== Rattus norvegicus Cytochrome c oxidase subunit NDUFA4 (Ndufa4) ==

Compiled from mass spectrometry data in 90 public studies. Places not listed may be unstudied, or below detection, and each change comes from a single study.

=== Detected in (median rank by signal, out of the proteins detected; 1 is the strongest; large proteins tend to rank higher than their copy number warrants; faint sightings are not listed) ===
kidney tubules	no. 10 of 5900 (1 study)
glomerulus	no. 13 of 6200 (1 study)
kidney	no. 55 of 5100 (3 studies, 53 to 450)
brain	no. 84 of 3600 (4 studies, 67 to 270)
cerebellar white matter	no. 100 of 4900 (1 study)
cerebellum molecular layer	no. 120 of 5100 (1 study)
atrial cardiomyocytes	no. 110 of 4400 (1 study)
spinal cord	no. 150 of 6700 (2 studies, 100 to 190)
right ventricle	no. 160 of 5300 (1 study)
left ventricle	no. 170 of 5400 (1 study)
submandibular gland	no. 180 of 4700 (1 study)
frontal cortex	no. 210 of 5800 (2 studies, 160 to 250)
nucleus accumbens	no. 230 of 5900 (2 studies, 63 to 400)
heart left ventricle	no. 160 of 2800 (5 studies, 13 to 430)
primary hepatocytes	no. 150 of 2200 (1 study)
left atrium	no. 240 of 5600 (1 study)
heart	no. 150 of 2100 (8 studies, middle half 120 to 250)
neocortex	no. 200 of 3300 (1 study)
right atrium	no. 270 of 5700 (1 study)
cardiomyocytes	no. 240 of 4000 (3 studies, 28 to 480)
spinal dorsal horn	no. 170 of 1700 (1 study)
hippocampus	no. 280 of 4400 (9 studies, middle half 200 to 340)
medial prefrontal cortex	no. 290 of 4500 (1 study)
liver	no. 260 of 3500 (7 studies, 140 to 1400)
tibialis anterior muscle	no. 120 of 640 (1 study)
INS-1E cells	no. 400 of 6300 (2 studies, 180 to 620)
plantaris muscle	no. 180 of 1100 (1 study)
medial amygdala	no. 420 of 4500 (1 study)
ependymal cells	no. 210 of 1100 (1 study)
primitive heart tube	no. 610 of 7100 (1 study)
skeletal muscle	no. 440 of 3400 (1 study)
NR8383 cells	no. 580 of 6000 (1 study)
bone marrow mesenchymal stromal cells	no. 650 of 7300 (1 study)
RCS cells	no. 520 of 3400 (1 study)
trigeminal ganglion	no. 630 of 4800 (1 study)
blood	no. 350 of 1400 (1 study)
Sertoli cells	no. 660 of 4400 (1 study)
cortical neurons	no. 640 of 3300 (2 studies, 340 to 950)
cochlea	no. 580 of 2000 (1 study)
thymus	no. 800 of 3800 (1 study)
lung	no. 1200 of 7600 (2 studies, 750 to 1600)
liver microtissues	no. 390 of 880 (1 study)
cardiac fibroblasts	no. 710 of 2800 (1 study)
heart primordium	no. 1200 of 7200 (1 study)
cultured neuronal cells	no. 1200 of 6300 (1 study)
oligodendrocyte precursor cells	no. 890 of 3400 (1 study)
ovary	no. 760 of 2400 (1 study)
astrocytes	no. 1000 of 3700 (1 study)
PC12 cells	no. 1000 of 3600 (1 study)
R28 cells	no. 1100 of 4200 (1 study)
spermatocytes	no. 1300 of 4300 (1 study)
colon	no. 850 of 1800 (1 study)
testis	no. 1300 of 4400 (2 studies, 490 to 2200)
visual cortex	no. 1100 of 1900 (1 study)
neurointermediate lobe of pituitary	no. 2300 of 7400 (2 studies, 2200 to 2400)
cardiomyocyte-neuron co-culture	no. 1400 of 2500 (1 study)
spermatids	no. 1800 of 4200 (1 study)
INS-1 cells	no. 2600 of 5000 (1 study)

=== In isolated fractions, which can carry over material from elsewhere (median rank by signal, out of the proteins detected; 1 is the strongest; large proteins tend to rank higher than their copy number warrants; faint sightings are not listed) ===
kidney, mitochondria	no. 9 of 810 (1 study)
INS-1E cells, membranes	no. 44 of 9300 (1 study)
right ventricle, mitochondria	no. 57 of 2500 (1 study)
frontal cortex, synaptosomes	no. 110 of 6700 (1 study)
INS-1E cells, nucleus	no. 400 of 9300 (1 study)
hippocampus, synaptoneurosomes	no. 310 of 3800 (1 study)
liver, microsomes	no. 420 of 5400 (1 study)
striatum, membranes	no. 280 of 2400 (1 study)
heart, mitochondria	no. 210 of 790 (1 study)
L6 myoblasts, membranes	no. 750 of 6200 (1 study)

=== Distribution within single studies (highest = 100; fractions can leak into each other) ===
right ventricle 100, left ventricle 99, left atrium 40, right atrium 39
kidney 100, skeletal muscle 86, lung 15, testis 10
kidney 100, brain 76, liver 40, testis 11
tumor cell spheroids 100, microvascular fragment spheroids 53, angiotumoroids 24
fractions of INS-1E cells: membranes 100, whole 41, nucleus 30

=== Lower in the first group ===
angiotumoroids of primary rat breast tumor cells co-cultured with adipose-derived microvascular fragments in low-attachment culture vs spheroids of primary rat breast tumor cells grown in low-attachment culture | angiotumoroid (tumor cells plus microvascular fragments) vs tumor cell spheroid | 4x (n=4)
angiotumoroids of primary rat breast tumor cells co-cultured with adipose-derived microvascular fragments in low-attachment culture vs spheroids of rat adipose-derived microvascular fragments grown in low-attachment culture | angiotumoroid (tumor cells plus microvascular fragments) vs microvascular fragment spheroid | 2.2x (n=4)
neonatal rat ventricular myocytes in culture | Tbx18 transduction vs GFP transduction | 1.7x (n=5)
primary oligodendrocyte precursor cells from neonatal rat cortex, differentiated in culture | 6 days of differentiation vs undifferentiated | 1.7x (n=2)
rat RCS chondrosarcoma cells | Torin1 vs untreated, Fam134a/b/c triple knockout | 1.6x (n=4)

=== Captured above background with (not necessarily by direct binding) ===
anti-HA pull-downs from rat INS-1E cells | Tent5a wild-type pull-down vs uninduced control pull-down | 14x (n=4)
anti-HA pull-downs from rat INS-1E cells | catalytically inactive Tent5a M1 pull-down vs uninduced control pull-down | 28x (n=4)

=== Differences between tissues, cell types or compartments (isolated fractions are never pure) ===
Rattus norvegicus | brain vs liver | 1.8x higher (n=3)
Rattus norvegicus | cardiac fibroblasts vs cardiomyocytes | 4x lower (n=3)
femoral bone tissue of rats | defect callus with scaffold vs contralateral bone, diabetic rats, 21 days | 1.9x higher (n=4)
Rattus norvegicus INS-1E cells | membrane fraction vs total lysate | 2x higher (n=3)
Rattus norvegicus | kidney vs liver | 2x higher (n=3)
Rattus norvegicus | tubules vs glomeruli, after ex vivo perifusion | 2.7x higher (n=3)
heart tissue of rats | left atrium vs left ventricle | 2.4x lower (n=3)
Rattus norvegicus | lung vs kidney | 7x lower (n=4)
heart tissue of rats | right atrium vs right ventricle | 2.5x lower (n=3)
Rattus norvegicus | testis vs kidney | 9.7x lower (n=4)
Rattus norvegicus | testis vs liver | 3.6x lower (n=3)